Glycylpeptide N-tetradecanoyltransferase (Nmt) in Drosophila melanogaster

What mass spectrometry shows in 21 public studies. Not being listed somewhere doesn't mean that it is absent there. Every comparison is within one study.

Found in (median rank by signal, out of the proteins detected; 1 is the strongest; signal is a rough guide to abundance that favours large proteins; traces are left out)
embryo	rank 240 of 1600 (1 study)
preblastoderm embryo extract	rank 370 of 2500 (1 study)
S2R+ cells	rank 600 of 4200 (1 study)
testis	rank 860 of 5700 (1 study)
S2 cells	rank 530 of 1400 (1 study)
S2 cells (Drosophila melanogaster with Cricket paralysis virus)	rank 560 of 1400 (1 study)
midgut	rank 670 of 1900 (2 studies, 620 to 720)
whole body	rank 1300 of 4900 (2 studies, 830 to 1800)
larva	rank 1500 of 5100 (2 studies, 1200 to 1900)
prepupa	rank 2000 of 6900 (1 study)
head	rank 2000 of 5300 (3 studies, 1600 to 2200)
flight muscle	rank 1400 of 2200 (1 study)

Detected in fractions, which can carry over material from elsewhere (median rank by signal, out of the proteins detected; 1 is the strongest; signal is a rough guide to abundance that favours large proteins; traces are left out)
embryo, nucleus	rank 220 of 3600 (1 study)
L2-4 cells, soluble nuclear extract	rank 480 of 3800 (1 study)
L2-4 cells, chromatin	rank 610 of 3400 (1 study)
S2 cells, lipid droplets	rank 740 of 4100 (1 study)

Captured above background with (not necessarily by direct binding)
anti-FLAG pull-downs from nuclear extracts of Drosophila melanogaster early embryos | catalytic-dead FLAG-HA-dSetDB1 pull-down vs control pull-down | 3.7× (n=3)
NeutrAvidin pull-downs of biotinylated proteins from fat body of Drosophila melanogaster larvae 6 h after wing imaginal disc ablation | Golgi Mgat2-TurboID vs lacZ without TurboID | 5.2× (n=3)
NeutrAvidin pull-downs of biotinylated proteins from fat body of Drosophila melanogaster larvae 6 h after wing imaginal disc ablation | cytosolic V5-TurboID vs lacZ without TurboID | 42× (n=3)
NeutrAvidin pull-downs of biotinylated proteins from fat body of Drosophila melanogaster larvae 0 h after wing imaginal disc ablation | Golgi Mgat2-TurboID vs lacZ without TurboID | 11× (n=3)
NeutrAvidin pull-downs of biotinylated proteins from fat body of Drosophila melanogaster larvae 0 h after wing imaginal disc ablation | cytosolic V5-TurboID vs lacZ without TurboID | 63× (n=3); this study has 3 more such comparisons
streptavidin pull-downs of biotinylated proteins from Drosophila S2 cells | dSTING-MiniTurbo pull-down vs EGFP control | 3.1× (n=6)
streptavidin pull-downs from testes lysates of Drosophila expressing GFP nanobody-TurboID | Cmb:GFP with GFP nanobody-TurboID vs flies without Cmb:GFP | 2.7× (n=3)